**mcpG (Methyl-accepting chemotaxis protein McpG) in Pseudomonas putida [Q88N45]**

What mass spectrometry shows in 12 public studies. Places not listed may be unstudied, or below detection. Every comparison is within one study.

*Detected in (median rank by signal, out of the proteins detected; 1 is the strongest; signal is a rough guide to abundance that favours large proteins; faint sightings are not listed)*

- cultured cells: rank 830 of 2000 (11 studies, middle half 710 to 970)

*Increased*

- Pseudomonas putida KT2440 engineered strain 2595; 48 h vs 8 h in deepwell plates: 1.6-fold (n=3)
- Pseudomonas putida KT2440 CRISPRi strains engineered for isoprenol production; CRISPRi PP_0368+PP_0751+PP_0812 vs control strain: 1.6-fold (n=3)
- Pseudomonas putida KT2440 CRISPRi strains engineered for isoprenol production; CRISPRi PP_0368+PP_0751+PP_0813 vs control strain: 1.6-fold (n=3)
- Pseudomonas putida KT2440 CRISPRi strains engineered for isoprenol production; CRISPRi PP_0368+PP_0812+PP_0814 vs control strain: 1.6-fold (n=3)
- rhamnolipid-producing Pseudomonas putida JAG1 (KT2440 derivative) cells grown in M9 mineral medium; acetate vs glucose as sole carbon source: 1.7-fold (n=5)

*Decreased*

- engineered Pseudomonas putida KT2440 strain 2162 cells; fleQ deletion vs parent strain: quantified only in parent 2162 (n=4)
- Pseudomonas putida KT2440 strain HGL0496 cultured in M9 glucose medium; isoprenol vs no isoprenol: 1.9-fold (n=3)
- Pseudomonas putida KT2440 strain HGL0500 cultured in M9 glucose medium; isoprenol vs no isoprenol: 2-fold (n=3)
- cells of engineered Pseudomonas putida KT2440 strains; evolved strain LSM1 vs parental strain JE3692, both in glucose minimal medium: quantified only in Parental glucose (n=4)
- cells of engineered Pseudomonas putida KT2440 strains; evolved strain LSM1 vs parental strain JE3692, both in high sugar mixture medium: quantified only in Parental sugar mix (n=4)
- Pseudomonas putida KT2440 engineered strain 2595; 48 h vs 8 h in tubes: 1.8-fold (n=3)